## Gallus gallus MAPRE1 (Microtubule-associated protein RP/EB family member 1)

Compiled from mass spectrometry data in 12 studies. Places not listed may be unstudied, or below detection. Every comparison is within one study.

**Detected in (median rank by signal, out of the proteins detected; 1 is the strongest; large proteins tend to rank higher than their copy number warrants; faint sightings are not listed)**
brain	no. 83 of 6300 (1 study)
midbrain	no. 170 of 5800 (1 study)
DT40 cells	no. 350 of 5100 (2 studies, 250 to 460)
DF-1 cells	no. 380 of 2800 (1 study)
embryonic fibroblasts	no. 370 of 2300 (1 study)
breast muscle	no. 380 of 1300 (1 study)
chondrogenic micromass culture	no. 960 of 5900 (1 study)
skeletal muscle	no. 440 of 1000 (1 study)
liver	no. 1400 of 5300 (1 study)
bursa of Fabricius (Gallus gallus with Reticuloendotheliosis virus)	no. 2400 of 5600 (1 study)

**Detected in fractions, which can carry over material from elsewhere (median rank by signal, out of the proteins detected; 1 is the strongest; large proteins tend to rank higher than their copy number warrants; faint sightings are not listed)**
DT40 cells, chromatin	no. 1200 of 5700 (1 study)

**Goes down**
chondrogenic micromass cultures from chicken embryonic limb bud chondroprogenitor cells | day 6 vs day 1 of chondrogenic culture | 1.6× (n=3)

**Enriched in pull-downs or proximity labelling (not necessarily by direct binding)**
pull-downs of centriolar satellites from sucrose gradient fractions of chicken CEP152 knockout DT40 cells expressing PCM1-GFP | anti-GFP pull-down of PCM1-GFP vs IgG control pull-down, in CEP152 knockout cells | quantified only in anti-GFP PCM1 (n=3)

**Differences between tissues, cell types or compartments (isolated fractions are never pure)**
Gallus gallus embryo cells | migrasomes (collagen) vs cell body | 1.3× lower (n=3)
Gallus gallus embryo cells | migrasomes (trypsin) vs cell body | 1.5× lower (n=2)